Yipf2 (Protein YIPF2) in Mus musculus [Q99LP8]

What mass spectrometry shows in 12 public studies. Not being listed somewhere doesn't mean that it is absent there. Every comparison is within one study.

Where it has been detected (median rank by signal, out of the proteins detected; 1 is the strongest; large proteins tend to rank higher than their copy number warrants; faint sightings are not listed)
- hepatoma cells — rank 3400 of 8600 (1 study)
- pancreas — rank 3500 of 7400 (2 studies, 2900 to 4100)
- pancreatic islets — rank 4000 of 7200 (4 studies, 3000 to 5300)
- distal colon — rank 3900 of 6000 (1 study)
- proximal colon — rank 4000 of 5900 (1 study)
- Hepa 1-6 cells — rank 5300 of 7800 (1 study)

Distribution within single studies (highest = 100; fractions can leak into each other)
- fractions of 4T1 cells: 2800 g pellet 100, large extracellular vesicles 35, small extracellular vesicles 21, blebbisomes 13, down to motile vesicles 9

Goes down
- CDAHFD vs regular chow [liver of mice]: 1.5-fold (n=6)

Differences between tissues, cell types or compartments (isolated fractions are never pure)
- MoVes vs large EVs [extracellular vesicles from mouse 4T1 breast cancer cells]: 4.5-fold lower (n=3)

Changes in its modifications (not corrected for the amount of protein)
- T294 O-GalNAc glycosylation (Q99LP8): Galnt3 knockout vs wild type [submandibular gland of six-month-old female mice]: 2.3-fold lower (n=2)
- T294 O-GalNAc glycosylation (Q99LP8): Galnt3 knockout vs wild type [submandibular gland of six-month-old male mice]: 1.5-fold lower (n=2)